## Proteome of extracellular vesicles from human HEK-293T cells overexpressing TSPAN2 versus CD63 fusions [1-227 of 455]

Extracellular vesicles were collected from HEK-293T cells stably transduced to overexpress either tetraspanin-2 (TSPAN2) or CD63, each fused at its C terminus to the ThermoLuc luciferase, and purified by core-bead chromatography. CD63 is the classic tetraspanin scaffold used to load cargo into vesicles and is sorted through late endosomes. TSPAN2 emerged from a screen as a stronger luminal loading scaffold.

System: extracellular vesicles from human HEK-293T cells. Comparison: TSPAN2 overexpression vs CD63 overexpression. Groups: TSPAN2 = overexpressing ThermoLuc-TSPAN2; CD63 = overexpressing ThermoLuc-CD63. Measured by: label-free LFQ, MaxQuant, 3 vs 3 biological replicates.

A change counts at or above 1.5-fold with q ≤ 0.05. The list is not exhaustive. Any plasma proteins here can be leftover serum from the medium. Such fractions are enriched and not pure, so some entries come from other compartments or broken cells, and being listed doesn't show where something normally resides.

Of 1938 proteins tested, 229 were higher and 226 lower in “TSPAN2” than in “CD63”.

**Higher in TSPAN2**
gene	name	fold	replicates_agreeing
TSPAN2	Tetraspanin-2	62000-fold	3/3
PAG1	Phosphoprotein associated with glycosphingolipid-enriched microdomains 1	5.3-fold	3/3
PHACTR4	Phosphatase and actin regulator 4	3.8-fold	3/3
PTPN13	Tyrosine-protein phosphatase non-receptor type 13	3.3-fold	3/3
PNP	Purine nucleoside phosphorylase	3.3-fold	3/3
NHSL3	NHS-like protein 3	3.2-fold	3/3
TTC7B	Tetratricopeptide repeat protein 7B	3.2-fold	3/3
NIBAN2	Protein Niban 2	3-fold	3/3
CELSR2	Cadherin EGF LAG seven-pass G-type receptor 2	2.9-fold	3/3
EFR3B	Protein EFR3 homolog B	2.5-fold	3/3
MOB1B/MOB1A	MOB kinase activator 1B	2.5-fold	3/3
GOT1	Aspartate aminotransferase, cytoplasmic	2.5-fold	3/3
CAB39	Calcium-binding protein 39	2.4-fold	3/3
STK10	Serine/threonine-protein kinase 10	2.4-fold	3/3
BAIAP2	BAR/IMD domain-containing adapter protein 2	2.4-fold	3/3
ERBIN	Erbin	2.4-fold	3/3
CFL2	Cofilin-2	2.4-fold	3/3
LTA4H	Leukotriene A-4 hydrolase	2.4-fold	3/3
PPFIBP1	Liprin-beta-1	2.4-fold	3/3
PPP5C	Serine/threonine-protein phosphatase 5	2.4-fold	3/3
CDC42BPA	Serine/threonine-protein kinase MRCK alpha	2.3-fold	3/3
MDH1	Malate dehydrogenase, cytoplasmic	2.3-fold	3/3
STXBP1	Syntaxin-binding protein 1	2.3-fold	3/3
HYCC1	Hyccin	2.3-fold	3/3
EXOC7	Exocyst complex component 7	2.3-fold	3/3
GDI2	Rab GDP dissociation inhibitor beta	2.3-fold	3/3
SHOC2	Leucine-rich repeat protein SHOC-2	2.3-fold	3/3
AKT1	RAC-alpha serine/threonine-protein kinase	2.3-fold	3/3
DOCK1	Dedicator of cytokinesis protein 1	2.3-fold	3/3
TAOK3	Serine/threonine-protein kinase TAO3	2.2-fold	3/3
MPP7	MAGUK p55 subfamily member 7	2.2-fold	3/3
CAMKV	CaM kinase-like vesicle-associated protein	2.2-fold	3/3
CTNNA1	Catenin alpha-1	2.2-fold	3/3
GPI	Glucose-6-phosphate isomerase	2.2-fold	3/3
LDHA	L-lactate dehydrogenase A chain	2.2-fold	3/3
GLOD4	Glyoxalase domain-containing protein 4	2.2-fold	3/3
PLCD3	1-phosphatidylinositol 4,5-bisphosphate phosphodiesterase delta-3	2.2-fold	3/3
IQGAP1	Ras GTPase-activating-like protein IQGAP1	2.1-fold	3/3
MPI	Mannose-6-phosphate isomerase	2.1-fold	3/3
PLXNA2	Plexin-A2	2.1-fold	3/3
PARK7	Parkinson disease protein 7 homolog	2.1-fold	3/3
EZR	Ezrin	2.1-fold	3/3
MERTK	Tyrosine-protein kinase Mer	2.1-fold	3/3
CACNA2D2	Voltage-dependent calcium channel subunit alpha-2/delta-2	2.1-fold	3/3
PSAT1	Phosphoserine aminotransferase	2.1-fold	3/3
SRGAP2/SRGAP2B	SLIT-ROBO Rho GTPase-activating protein 2	2.1-fold	3/3
TPI1	Triosephosphate isomerase	2.1-fold	3/3
SCRIB	Protein scribble homolog	2-fold	3/3
DDT/DDTL	D-dopachrome decarboxylase	2-fold	3/3
ENO1	Alpha-enolase	2-fold	3/3
LDHB	L-lactate dehydrogenase B chain	2-fold	3/3
CLIC4	Chloride intracellular channel protein 4	2-fold	3/3
CSNK2A2	Casein kinase II subunit alpha'	2-fold	3/3
ACTC1/ACTA1/ACTA2/…	Actin, alpha cardiac muscle 1	2-fold	3/3
SH3BP4	SH3 domain-binding protein 4	2-fold	3/3
STMN1	Stathmin	2-fold	3/3
BAIAP2L1	BAR/IMD domain-containing adapter protein 2-like 1	2-fold	3/3
TXNDC17	Thioredoxin domain-containing protein 17	2-fold	3/3
DDAH1	N(G),N(G)-dimethylarginine dimethylaminohydrolase 1	2-fold	3/3
TBC1D10B	TBC1 domain family member 10B	2-fold	3/3
MEAK7	MTOR-associated protein MEAK7	1.9-fold	3/3
RDX	Radixin	1.9-fold	3/3
PPP3CA	Protein phosphatase 3 catalytic subunit alpha	1.9-fold	3/3
LLGL1	Lethal(2) giant larvae protein homolog 1	1.9-fold	3/3
CTNNB1	Catenin beta-1	1.9-fold	3/3
OLA1	Obg-like ATPase 1	1.9-fold	3/3
PHLDB2	Pleckstrin homology-like domain family B member 2	1.9-fold	3/3
FERMT2	Fermitin family homolog 2	1.9-fold	3/3
MPP2	MAGUK p55 subfamily member 2	1.9-fold	3/3
ERBB2	Receptor tyrosine-protein kinase erbB-2	1.9-fold	3/3
PI4KA	Phosphatidylinositol 4-kinase alpha	1.9-fold	3/3
UBXN6	UBX domain-containing protein 6	1.9-fold	3/3
CTTN	Src substrate cortactin	1.9-fold	3/3
SOD1	Superoxide dismutase [Cu-Zn]	1.9-fold	3/3
EXOC2	Exocyst complex component 2	1.9-fold	3/3
CNTFR	Ciliary neurotrophic factor receptor subunit alpha	1.9-fold	3/3
SRC	Proto-oncogene tyrosine-protein kinase Src	1.9-fold	3/3
GDI1	Rab GDP dissociation inhibitor alpha	1.9-fold	3/3
PLEKHA5	Pleckstrin homology domain-containing family A member 5	1.9-fold	3/3
CYFIP2	Cytoplasmic FMR1-interacting protein 2	1.9-fold	3/3
PCDH9	Protocadherin-9	1.9-fold	3/3
MARCKSL1	MARCKS-related protein	1.9-fold	3/3
CDH2	Cadherin-2	1.9-fold	3/3
YBX1	Y-box-binding protein 1	1.9-fold	3/3
EFR3A	Protein EFR3 homolog A	1.9-fold	3/3
NHERF1	Na(+)/H(+) exchange regulatory cofactor NHE-RF1	1.9-fold	3/3
AFDN	Afadin	1.8-fold	3/3
TYK2	Non-receptor tyrosine-protein kinase TYK2	1.8-fold	3/3
AKT3	RAC-gamma serine/threonine-protein kinase	1.8-fold	3/3
PRDX2	Peroxiredoxin-2	1.8-fold	3/3
PIP4K2A	Phosphatidylinositol 5-phosphate 4-kinase type-2 alpha	1.8-fold	3/3
CLIC1	Chloride intracellular channel protein 1	1.8-fold	3/3
EGFR	Epidermal growth factor receptor	1.8-fold	3/3
MARK3	MAP/microtubule affinity-regulating kinase 3	1.8-fold	3/3
NCKAP1	Nck-associated protein 1	1.8-fold	3/3
ARHGDIA	Rho GDP-dissociation inhibitor 1	1.8-fold	3/3

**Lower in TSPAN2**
gene	protein_name	fold	replicates_agreeing
CD63	CD63 antigen	270-fold	3/3
CTSD	Cathepsin D	63-fold	3/3
ATP2C1	Calcium-transporting ATPase type 2C member 1	48-fold	3/3
GOSR1	Golgi SNAP receptor complex member 1	46-fold	3/3
TMEM9	Proton-transporting V-type ATPase complex assembly regulator TMEM9	24-fold	3/3
STX6	Syntaxin-6	21-fold	3/3
SCARB2	Lysosome membrane protein 2	19-fold	3/3
TMEM59	Transmembrane protein 59	19-fold	3/3
NDFIP1	NEDD4 family-interacting protein 1	18-fold	2/2
LAPTM4B	Lysosomal-associated transmembrane protein 4B	17-fold	3/3
RNF13	E3 ubiquitin-protein ligase RNF13	15-fold	3/3
TMEM106B	Transmembrane protein 106B	15-fold	3/3
NDFIP2	NEDD4 family-interacting protein 2	12-fold	3/3
ACP2	Lysosomal acid phosphatase	12-fold	3/3
LAPTM4A	Lysosomal-associated transmembrane protein 4A	12-fold	2/2
SNX3	Sorting nexin-3	10-fold	3/3
PTTG1IP	Pituitary tumor-transforming gene 1 protein-interacting protein	9.3-fold	3/3
PMAIP1	Phorbol-12-myristate-13-acetate-induced protein 1	7.3-fold	3/3
NPC1	NPC intracellular cholesterol transporter 1	7.1-fold	3/3
PI4K2A	Phosphatidylinositol 4-kinase type 2-alpha	6-fold	3/3
LAMTOR1	Ragulator complex protein LAMTOR1	6-fold	3/3
TSPAN3	Tetraspanin-3	5.9-fold	3/3
ACVR1B	Activin receptor type-1B	5.5-fold	3/3
SNX12	Sorting nexin-12	5.5-fold	3/3
MAP1B	Microtubule-associated protein 1B	5.3-fold	3/3
STX10	Syntaxin-10	5-fold	3/3
SPPL2A	Signal peptide peptidase-like 2A	4.8-fold	3/3
LAMP2	Lysosome-associated membrane glycoprotein 2	4.6-fold	3/3
GOLM1	Golgi membrane protein 1	4.5-fold	2/2
WWP2	NEDD4-like E3 ubiquitin-protein ligase WWP2	4.4-fold	2/2
SNX17	Sorting nexin-17	4.4-fold	3/3
LAMP1	Lysosome-associated membrane glycoprotein 1	3.9-fold	3/3
JCHAIN	Immunoglobulin J chain	3.6-fold	3/3
RAB4A	Ras-related protein Rab-4A	3.4-fold	3/3
GGH	Gamma-glutamyl hydrolase	3.3-fold	3/3
ANTXR1	Anthrax toxin receptor 1	3.3-fold	3/3
ITM2C	Integral membrane protein 2C	3.3-fold	3/3
WDFY1	WD repeat and FYVE domain-containing protein 1	3.3-fold	3/3
TSPAN6	Tetraspanin-6	3.2-fold	3/3
ENPP4	Bis(5'-adenosyl)-triphosphatase ENPP4	3.2-fold	3/3
EMD	Emerin	3.2-fold	3/3
STX12	Syntaxin-12	3.1-fold	3/3
MLF2	Myeloid leukemia factor 2	3.1-fold	3/3
KIDINS220	Kinase D-interacting substrate of 220 kDa	3-fold	3/3
ITM2B	Integral membrane protein 2B	2.9-fold	3/3
ZDHHC9	Palmitoyltransferase ZDHHC9	2.9-fold	2/2
IFNGR1	Interferon gamma receptor 1	2.9-fold	3/3
SLC20A1	Sodium-dependent phosphate transporter 1	2.9-fold	3/3
SLC4A2	Anion exchange protein 2	2.9-fold	3/3
PLEKHB2	Pleckstrin homology domain-containing family B member 2	2.9-fold	3/3
SPRY2	Protein sprouty homolog 2	2.9-fold	3/3
GABARAPL2	Gamma-aminobutyric acid receptor-associated protein-like 2	2.9-fold	3/3
GLB1	Beta-galactosidase	2.8-fold	3/3
TNFRSF10B	Tumor necrosis factor receptor superfamily member 10B	2.7-fold	2/2
TGFBI	Transforming growth factor-beta-induced protein ig-h3	2.7-fold	3/3
ZDHHC20	Palmitoyltransferase ZDHHC20	2.6-fold	3/3
PRCP	Lysosomal Pro-X carboxypeptidase	2.5-fold	3/3
BMPR1A	Bone morphogenetic protein receptor type-1A	2.5-fold	3/3
LSS	Lanosterol synthase	2.5-fold	3/3
UNC5B	Netrin receptor UNC5B	2.5-fold	3/3
LRIG3	Leucine-rich repeats and immunoglobulin-like domains protein 3	2.4-fold	3/3
USP8	Ubiquitin carboxyl-terminal hydrolase 8	2.4-fold	2/2
MAP1LC3B/MAP1LC3A	Microtubule-associated protein 1 light chain 3 beta	2.4-fold	3/3
CLCN7	H(+)/Cl(-) exchange transporter 7	2.4-fold	2/2
CRISPLD1	Cysteine-rich secretory protein LCCL domain-containing 1	2.3-fold	2/2
ECE1	Endothelin-converting enzyme 1	2.3-fold	3/3
DNAJB6	DnaJ homolog subfamily B member 6	2.3-fold	3/3
SNX27	Sorting nexin-27	2.3-fold	3/3
NOP58	Nucleolar protein 58	2.3-fold	3/3
CTSB	Cathepsin B	2.2-fold	2/2
TFG	Protein TFG	2.2-fold	3/3
COCH	Cochlin	2.2-fold	3/3
NOLC1	Nucleolar and coiled-body phosphoprotein 1	2.2-fold	3/3
VAMP7	Vesicle-associated membrane protein 7	2.2-fold	3/3
RAB9A	Ras-related protein Rab-9A	2.2-fold	3/3
VAMP3	Vesicle-associated membrane protein 3	2.2-fold	3/3
NEO1	Neogenin	2.2-fold	3/3
RNF122	RING finger protein 122	2.2-fold	3/3
STC2	Stanniocalcin-2	2.1-fold	3/3
DIAPH1	Protein diaphanous homolog 1	2.1-fold	3/3
ATP6AP1	V-type proton ATPase subunit S1	2.1-fold	3/3
XPR1	Solute carrier family 53 member 1	2.1-fold	2/2
CDC42SE1	CDC42 small effector protein 1	2.1-fold	3/3
SNU13	NHP2-like protein 1	2.1-fold	3/3
TOP2A	DNA topoisomerase 2-alpha	2-fold	3/3
GLA	Alpha-galactosidase A	2-fold	3/3
FBL	rRNA 2'-O-methyltransferase fibrillarin	2-fold	3/3
CANX	Calnexin	2-fold	3/3
SFPQ	Splicing factor, proline- and glutamine-rich	2-fold	3/3
NF1	Neurofibromin	2-fold	3/3
SERPINE2	Glia-derived nexin	2-fold	3/3
SCPEP1	Retinoid-inducible serine carboxypeptidase	2-fold	3/3
CHMP1B	Charged multivesicular body protein 1b	2-fold	3/3
NDRG3	Protein NDRG3	1.9-fold	3/3
GJC1	Gap junction gamma-1 protein	1.9-fold	3/3
WBP2	WW domain-binding protein 2	1.9-fold	3/3

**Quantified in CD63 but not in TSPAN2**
gene_name	protein_name	replicates_detected
RNF167	E3 ubiquitin-protein ligase RNF167	3/3
UGCG	Ceramide glucosyltransferase	3/3
KCT2	Keratinocyte-associated transmembrane protein 2	3/3
NPDC1	Neural proliferation differentiation and control protein 1	3/3
ATP6V0D1	V-type proton ATPase subunit d 1	3/3
TMEM192	Transmembrane protein 192	3/3
SQSTM1	Sequestosome-1	3/3
CHIC2/CHIC1	Cysteine-rich hydrophobic domain-containing protein 2	3/3
TM7SF3	Transmembrane 7 superfamily member 3	3/3
NPC2	NPC intracellular cholesterol transporter 2	3/3
SLC38A9	Neutral amino acid transporter 9	3/3
YIPF4	Protein YIPF4	3/3
CERK	Ceramide kinase	3/3
SPTLC1	Serine palmitoyltransferase 1	3/3
GLMP	Glycosylated lysosomal membrane protein	3/3
IL6ST	Interleukin-6 receptor subunit beta	3/3
VAMP2	Vesicle-associated membrane protein 2	3/3
GNS	N-acetylglucosamine-6-sulfatase	3/3
GRN	Progranulin	3/3
RNF130	E3 ubiquitin-protein ligase RNF130	3/3
ABCA3	Phospholipid-transporting ATPase ABCA3	3/3
HEXB	Beta-hexosaminidase subunit beta	3/3
F2R	Proteinase-activated receptor 1	3/3
DGCR2	Integral membrane protein DGCR2/IDD	3/3
ZDHHC13	Palmitoyltransferase ZDHHC13	3/3
B4GALT1	Beta-1,4-galactosyltransferase 1	3/3
ABCC5	ATP-binding cassette sub-family C member 5	3/3
SCFD1	Sec1 family domain-containing protein 1	3/3
ZDHHC3	Palmitoyltransferase ZDHHC3	3/3
STMN3	Stathmin-3	3/3
CHST14	Carbohydrate sulfotransferase 14	3/3
PAPSS1/PAPSS2	Bifunctional 3'-phosphoadenosine 5'-phosphosulfate synthase 1	3/3
GINM1	Glycoprotein integral membrane protein 1	3/3
VTI1B	Vesicle transport through interaction with t-SNAREs homolog 1B	3/3
STX3	Syntaxin-3	3/3

CD63 itself and many lysosomal and late-endosomal proteins (cathepsin D, SCARB2, LAPTM4A/B, LAMP2, ACP2, NPC1), together with Golgi and endosomal SNAREs (GOSR1, STX6, STX10), are far lower in TSPAN2 vesicles. This fits CD63 overexpression drawing endolysosomal membrane into its vesicles. The higher side is mostly cytoplasmic signalling proteins, including the STK25/STK26, CAB39 and MOB1 kinase module. Each group comes from a separately transduced cell line.